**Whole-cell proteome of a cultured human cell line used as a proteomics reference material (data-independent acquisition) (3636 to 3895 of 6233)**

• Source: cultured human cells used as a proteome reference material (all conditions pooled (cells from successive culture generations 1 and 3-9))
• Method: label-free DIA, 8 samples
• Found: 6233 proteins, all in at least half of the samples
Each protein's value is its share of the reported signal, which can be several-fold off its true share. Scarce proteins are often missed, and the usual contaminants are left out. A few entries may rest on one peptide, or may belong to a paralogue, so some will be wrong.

• MANBA, Beta-mannosidase: 25 ppm
• DDX10, Probable ATP-dependent RNA helicase DDX10: 25 ppm
• SIRT5, NAD-dependent protein deacylase sirtuin-5, mitochondrial: 25 ppm
• KGD4, Alpha-ketoglutarate dehydrogenase component 4: 25 ppm
• WDR46, WD repeat-containing protein 46: 25 ppm
• SIRT2, NAD-dependent protein deacetylase sirtuin-2: 25 ppm
• ANAPC7, Anaphase-promoting complex subunit 7: 25 ppm
• NCOR2, Nuclear receptor corepressor 2: 25 ppm
• CKS1B, Cyclin-dependent kinases regulatory subunit 1: 25 ppm
• TXNDC9, Thioredoxin domain-containing protein 9: 25 ppm
• SLC35A2, UDP-galactose translocator: 25 ppm
• THG1L, Probable tRNA(His) guanylyltransferase: 25 ppm
• CYTH1, Cytohesin-1: 25 ppm
• GATD1, Glutamine amidotransferase-like class 1 domain-containing protein 1: 25 ppm
• LDLR, Low-density lipoprotein receptor: 25 ppm
• PPIP5K2, Inositol hexakisphosphate and diphosphoinositol-pentakisphosphate kinase 2: 25 ppm
• NEDD4L, E3 ubiquitin-protein ligase NEDD4-like: 25 ppm
• TRIM66, Tripartite motif-containing protein 66: 25 ppm
• SGPL1, Sphingosine-1-phosphate lyase 1: 25 ppm
• CDH17, Cadherin-17: 25 ppm
• GUK1, Guanylate kinase: 25 ppm
• MRPL55, Large ribosomal subunit protein mL55: 25 ppm
• SEPHS2, Selenide, water dikinase 2: 25 ppm
• TOX4, TOX high mobility group box family member 4: 25 ppm
• ZC3H14, Zinc finger CCCH domain-containing protein 14: 25 ppm
• FITM2, Acyl-coenzyme A diphosphatase FITM2: 25 ppm
• FADS1, Acyl-CoA (8-3)-desaturase: 25 ppm
• TMEM104, Transmembrane protein 104: 25 ppm
• BNIP1, Vesicle transport protein SEC20: 25 ppm
• CARMIL1, F-actin-uncapping protein LRRC16A: 25 ppm
• MGME1, Mitochondrial genome maintenance exonuclease 1: 25 ppm
• INTS10, Integrator complex subunit 10: 25 ppm
• VPS52, Vacuolar protein sorting-associated protein 52 homolog: 25 ppm
• NDUFS4, NADH dehydrogenase [ubiquinone] iron-sulfur protein 4, mitochondrial: 25 ppm
• TMEM41A, Transmembrane protein 41A: 25 ppm
• CCNDBP1, Cyclin-D1-binding protein 1: 25 ppm
• ERRFI1, ERBB receptor feedback inhibitor 1: 25 ppm
• EIF2D, Eukaryotic translation initiation factor 2D: 25 ppm
• RNF181, E3 ubiquitin-protein ligase RNF181: 25 ppm
• VPS26B, Vacuolar protein sorting-associated protein 26B: 25 ppm
• SPNS1, Protein spinster homolog 1: 25 ppm
• RCC1L, RCC1-like G exchanging factor-like protein: 25 ppm
• INTS14, Integrator complex subunit 14: 25 ppm
• DOCK7, Dedicator of cytokinesis protein 7: 25 ppm
• NAA20, N-alpha-acetyltransferase 20: 25 ppm
• TMEM68, DGAT1/2-independent enzyme synthesizing storage lipids: 25 ppm
• LIMCH1, LIM and calponin homology domains-containing protein 1: 25 ppm
• ITPKA, Inositol-trisphosphate 3-kinase A: 25 ppm
• TBCC, Tubulin-specific chaperone C: 25 ppm
• C2orf72, Uncharacterized protein C2orf72: 25 ppm
• SLFN5, Schlafen family member 5: 25 ppm
• WIPF2, WAS/WASL-interacting protein family member 2: 25 ppm
• DCAF7, DDB1- and CUL4-associated factor 7: 25 ppm
• OSBPL10, Oxysterol-binding protein-related protein 10: 25 ppm
• SHROOM1, Protein Shroom1: 25 ppm
• CORO7, Coronin-7: 25 ppm
• DUS3L, tRNA-dihydrouridine(47) synthase [NAD(P)(+)]-like: 25 ppm
• NFKB2, Nuclear factor NF-kappa-B p100 subunit: 25 ppm
• C19orf12, Protein C19orf12: 25 ppm
• MLF2, Myeloid leukemia factor 2: 25 ppm
• C11orf68, UPF0696 protein C11orf68: 25 ppm
• SDF2L1, Stromal cell-derived factor 2-like protein 1: 25 ppm
• BTN2A1, Butyrophilin subfamily 2 member A1: 25 ppm
• PTCD1, Pentatricopeptide repeat-containing protein 1, mitochondrial: 25 ppm
• DOHH, Deoxyhypusine hydroxylase: 25 ppm
• HMG20A, High mobility group protein 20A: 25 ppm
• SFT2D2, Vesicle transport protein SFT2B: 25 ppm
• TMEM35B, Transmembrane protein 35B: 24 ppm
• ABLIM1, Actin-binding LIM protein 1: 24 ppm
• VPS53, Vacuolar protein sorting-associated protein 53 homolog: 24 ppm
• BRCC3, Lys-63-specific deubiquitinase BRCC36: 24 ppm
• GOLGA5, Golgin subfamily A member 5: 24 ppm
• COX19, Cytochrome c oxidase assembly protein COX19: 24 ppm
• CTPS2, CTP synthase 2: 24 ppm
• SEC62, Translocation protein SEC62: 24 ppm
• NCOA3, Nuclear receptor coactivator 3: 24 ppm
• EPB41L5, Band 4.1-like protein 5: 24 ppm
• PRUNE1, Exopolyphosphatase PRUNE1: 24 ppm
• LMAN2L, VIP36-like protein: 24 ppm
• EPS8L3, Epidermal growth factor receptor kinase substrate 8-like protein 3: 24 ppm
• NUDCD3, NudC domain-containing protein 3: 24 ppm
• RELCH, RAB11-binding protein RELCH: 24 ppm
• MRPL14, Large ribosomal subunit protein uL14m: 24 ppm
• MIA2, Melanoma inhibitory activity protein 2: 24 ppm
• NARS2, Asparaginyl-tRNA synthetase: 24 ppm
• ZC3H4, Zinc finger CCCH domain-containing protein 4: 24 ppm
• ORC4, Origin recognition complex subunit 4: 24 ppm
• EXOC8, Exocyst complex component 8: 24 ppm
• STAM2, Signal transducing adapter molecule 2: 24 ppm
• SORBS3, Vinexin: 24 ppm
• MAN2B1, Lysosomal alpha-mannosidase: 24 ppm
• PBRM1, Protein polybromo-1: 24 ppm
• TRRAP, Transformation/transcription domain-associated protein: 24 ppm
• HMGCS2, Hydroxymethylglutaryl-CoA synthase, mitochondrial: 24 ppm
• TAX1BP1, Tax1-binding protein 1: 24 ppm
• TRIM21, E3 ubiquitin-protein ligase TRIM21: 24 ppm
• TELO2, Telomere length regulation protein TEL2 homolog: 24 ppm
• COG2, Conserved oligomeric Golgi complex subunit 2: 24 ppm
• SEPTIN8, Septin-8: 24 ppm
• NAB2, NGFI-A-binding protein 2: 24 ppm
• MICOS10, MICOS complex subunit MIC10: 24 ppm
• GPAT4, Glycerol-3-phosphate acyltransferase 4: 24 ppm
• BCL10, B-cell lymphoma/leukemia 10: 24 ppm
• CERS6, Ceramide synthase 6: 24 ppm
• SLC16A1, Monocarboxylate transporter 1: 24 ppm
• EEPD1, Endonuclease/exonuclease/phosphatase family domain-containing protein 1: 24 ppm
• LPIN2, Phosphatidate phosphatase LPIN2: 24 ppm
• WDR26, WD repeat-containing protein 26: 24 ppm
• DESI1, Desumoylating isopeptidase 1: 24 ppm
• C2CD5, C2 domain-containing protein 5: 24 ppm
• KDM4B, Lysine-specific demethylase 4B: 24 ppm
• APP, Amyloid-beta precursor protein: 24 ppm
• ABI2, Abl interactor 2: 24 ppm
• CYP51A1, Lanosterol 14-alpha demethylase: 24 ppm
• SLC4A2, Anion exchange protein 2: 24 ppm
• PARD6B, Partitioning defective 6 homolog beta: 24 ppm
• EP400, E1A-binding protein p400: 24 ppm
• TMEM208, Transmembrane protein 208: 24 ppm
• HLTF, Helicase-like transcription factor: 24 ppm
• DOCK11, Dedicator of cytokinesis protein 11: 24 ppm
• METTL16, RNA N(6)-adenosine-methyltransferase METTL16: 24 ppm
• VAC14, Protein VAC14 homolog: 24 ppm
• SCPEP1, Retinoid-inducible serine carboxypeptidase: 24 ppm
• APPL2, DCC-interacting protein 13-beta: 24 ppm
• GNPDA2, Glucosamine-6-phosphate deaminase 2: 24 ppm
• IQGAP3, Ras GTPase-activating-like protein IQGAP3: 24 ppm
• ATG9A, Autophagy-related protein 9A: 24 ppm
• CHD2, Chromodomain-helicase-DNA-binding protein 2: 24 ppm
• SPANXD/SPANXB1/SPANXA1/…, Sperm protein associated with the nucleus on the X chromosome D: 24 ppm
• ODR4, Protein odr-4 homolog: 24 ppm
• YTHDC1, YTH domain-containing protein 1: 24 ppm
• CRIP2, Cysteine-rich protein 2: 24 ppm
• TSEN15, tRNA-splicing endonuclease subunit Sen15: 24 ppm
• TBXAS1, Thromboxane-A synthase: 24 ppm
• ARMC6, Armadillo repeat-containing protein 6: 24 ppm
• GLYCTK, Glycerate kinase: 24 ppm
• WASHC2A, WASH complex subunit 2A: 24 ppm
• COMMD5, COMM domain-containing protein 5: 24 ppm
• UTP25, U3 small nucleolar RNA-associated protein 25 homolog: 23 ppm
• DNAJC5, DnaJ homolog subfamily C member 5: 23 ppm
• SRGAP2, SLIT-ROBO Rho GTPase-activating protein 2: 23 ppm
• IVNS1ABP, Influenza virus NS1A-binding protein: 23 ppm
• NSUN5, 28S rRNA (cytosine-C(5))-methyltransferase: 23 ppm
• PPP2R5E, Serine/threonine-protein phosphatase 2A 56 kDa regulatory subunit epsilon isoform: 23 ppm
• DHX57, Putative ATP-dependent RNA helicase DHX57: 23 ppm
• DTX3L, E3 ubiquitin-protein ligase DTX3L: 23 ppm
• XPNPEP3, Xaa-Pro aminopeptidase 3: 23 ppm
• TLCD4, TLC domain-containing protein 4: 23 ppm
• LITAF, Lipopolysaccharide-induced tumor necrosis factor-alpha factor: 23 ppm
• RPIA, Ribose-5-phosphate isomerase: 23 ppm
• DNAJC10, DnaJ homolog subfamily C member 10: 23 ppm
• IRAK1, Interleukin-1 receptor-associated kinase 1: 23 ppm
• FASTKD2, FAST kinase domain-containing protein 2, mitochondrial: 23 ppm
• APOBEC3B, DNA dC->dU-editing enzyme APOBEC-3B: 23 ppm
• CD58, Lymphocyte function-associated antigen 3: 23 ppm
• DDI2, Protein DDI1 homolog 2: 23 ppm
• MRPS33, Small ribosomal subunit protein mS33: 23 ppm
• NOL8, Nucleolar protein 8: 23 ppm
• JAK1, Tyrosine-protein kinase JAK1: 23 ppm
• ARHGAP5, Rho GTPase-activating protein 5: 23 ppm
• WDR55, WD repeat-containing protein 55: 23 ppm
• GTF2H2/GTF2H2C, General transcription factor IIH subunit 2: 23 ppm
• CARNMT1, Carnosine N-methyltransferase: 23 ppm
• RBM15, RNA-binding protein 15: 23 ppm
• TMLHE, Trimethyllysine dioxygenase, mitochondrial: 23 ppm
• TRUB1, Pseudouridylate synthase TRUB1: 23 ppm
• TMEM201, Transmembrane protein 201: 23 ppm
• CANT1, Soluble calcium-activated nucleotidase 1: 23 ppm
• ARSA, Arylsulfatase A: 23 ppm
• NEK9, Serine/threonine-protein kinase Nek9: 23 ppm
• HSBP1, Heat shock factor-binding protein 1: 23 ppm
• GBP1, Guanylate-binding protein 1: 23 ppm
• CDC42BPB, Serine/threonine-protein kinase MRCK beta: 23 ppm
• YIPF5, Protein YIPF5: 23 ppm
• MRPS30, Large ribosomal subunit protein mL65: 23 ppm
• AKAP8, A-kinase anchor protein 8: 23 ppm
• TMEM30A, Cell cycle control protein 50A: 23 ppm
• BAG5, BAG family molecular chaperone regulator 5: 23 ppm
• SUN1, SUN domain-containing protein 1: 23 ppm
• COL6A2, Collagen alpha-2(VI) chain: 23 ppm
• MGLL, Monoglyceride lipase: 23 ppm
• KIFC1, Kinesin-like protein KIFC1: 23 ppm
• RSRC2, Arginine/serine-rich coiled-coil protein 2: 23 ppm
• GOPC, Golgi-associated PDZ and coiled-coil motif-containing protein: 23 ppm
• MTARC2, Mitochondrial amidoxime reducing component 2: 23 ppm
• KNOP1, Lysine-rich nucleolar protein 1: 23 ppm
• NUP42, Nucleoporin NUP42: 23 ppm
• TFIP11, Tuftelin-interacting protein 11: 23 ppm
• HECTD3, E3 ubiquitin-protein ligase HECTD3: 23 ppm
• GNL3L, Guanine nucleotide-binding protein-like 3-like protein: 23 ppm
• OSBPL3, Oxysterol-binding protein-related protein 3: 23 ppm
• NRF1, Nuclear respiratory factor 1: 23 ppm
• GTPBP1, GTP-binding protein 1: 23 ppm
• PSMG3, Proteasome assembly chaperone 3: 23 ppm
• MBD2, Methyl-CpG-binding domain protein 2: 23 ppm
• UBE4A, Ubiquitin conjugation factor E4 A: 23 ppm
• MGMT, Methylated-DNA--protein-cysteine methyltransferase: 23 ppm
• QTRT2, Queuine tRNA-ribosyltransferase accessory subunit 2: 23 ppm
• MAFG, Transcription factor MafG: 23 ppm
• CDS2, Phosphatidate cytidylyltransferase 2: 23 ppm
• NRP1, Neuropilin-1: 23 ppm
• TBC1D23, TBC1 domain family member 23: 23 ppm
• USP24, Ubiquitin carboxyl-terminal hydrolase 24: 23 ppm
• CIBAR2, CBY1-interacting BAR domain-containing protein 2: 22 ppm
• SGPP1, Sphingosine-1-phosphate phosphatase 1: 22 ppm
• STING1, Stimulator of interferon genes protein: 22 ppm
• UXT, Protein UXT: 22 ppm
• FBXL18, F-box/LRR-repeat protein 18: 22 ppm
• PAAF1, Proteasomal ATPase-associated factor 1: 22 ppm
• KIFBP, KIF-binding protein: 22 ppm
• KDM2A, Lysine-specific demethylase 2A: 22 ppm
• KNSTRN, Small kinetochore-associated protein: 22 ppm
• ANKMY2, Ankyrin repeat and MYND domain-containing protein 2: 22 ppm
• MARK2, Serine/threonine-protein kinase MARK2: 22 ppm
• UBE4B, Ubiquitin conjugation factor E4 B: 22 ppm
• FANCI, Fanconi anemia group I protein: 22 ppm
• MED1, Mediator of RNA polymerase II transcription subunit 1: 22 ppm
• ARMC8, Armadillo repeat-containing protein 8: 22 ppm
• CPLX2, Complexin-2: 22 ppm
• ARMT1, Damage-control phosphatase ARMT1: 22 ppm
• SLIT1, Slit homolog 1 protein: 22 ppm
• F11R, Junctional adhesion molecule A: 22 ppm
• TMEM161A, Transmembrane protein 161A: 22 ppm
• IFRD1, Interferon-related developmental regulator 1: 22 ppm
• CCDC50, Coiled-coil domain-containing protein 50: 22 ppm
• CBX1, Chromobox protein homolog 1: 22 ppm
• VPS72, Vacuolar protein sorting-associated protein 72 homolog: 22 ppm
• FERMT2, Fermitin family homolog 2: 22 ppm
• ICMT, Protein-S-isoprenylcysteine O-methyltransferase: 22 ppm
• MORF4L1, Mortality factor 4-like protein 1: 22 ppm
• ARHGAP12, Rho GTPase-activating protein 12: 22 ppm
• PTGES, Prostaglandin E synthase: 22 ppm
• ESAM, Endothelial cell-selective adhesion molecule: 22 ppm
• PSMG2, Proteasome assembly chaperone 2: 22 ppm
• NKAP, NF-kappa-B-activating protein: 22 ppm
• BCL9L, B-cell CLL/lymphoma 9-like protein: 22 ppm
• CPT2, Carnitine O-palmitoyltransferase 2, mitochondrial: 22 ppm
• RIPK1, Receptor-interacting serine/threonine-protein kinase 1: 22 ppm
• DCUN1D5, DCN1-like protein 5: 22 ppm
• FHIP2A, FHF complex subunit HOOK interacting protein 2A: 22 ppm
• PNKD, Probable thioesterase PNKD: 22 ppm
• ABT1, Activator of basal transcription 1: 22 ppm
• CLPTM1L, Lipid scramblase CLPTM1L: 22 ppm
• VPS26C, Vacuolar protein sorting-associated protein 26C: 22 ppm
• CDC42SE2, CDC42 small effector protein 2: 22 ppm
• VPS37B, Vacuolar protein sorting-associated protein 37B: 22 ppm
• MRPS14, Small ribosomal subunit protein uS14m: 22 ppm
• TP53I11, Tumor protein p53-inducible protein 11: 22 ppm
• MFGE8, Lactadherin: 22 ppm
• TBC1D10B, TBC1 domain family member 10B: 22 ppm
• RPP25, Ribonuclease P protein subunit p25: 22 ppm
• PEX19, Peroxisomal biogenesis factor 19: 22 ppm
• ILKAP, Integrin-linked kinase-associated serine/threonine phosphatase 2C: 22 ppm
• SPATS2, Spermatogenesis-associated serine-rich protein 2: 22 ppm
• VAMP5, Vesicle-associated membrane protein 5: 22 ppm
• GAA, Lysosomal alpha-glucosidase: 22 ppm
• CEBPB, CCAAT/enhancer-binding protein beta: 22 ppm
• EDC3, Enhancer of mRNA-decapping protein 3: 22 ppm
• VPS37C, Vacuolar protein sorting-associated protein 37C: 22 ppm
• KIF22, Kinesin-like protein KIF22: 22 ppm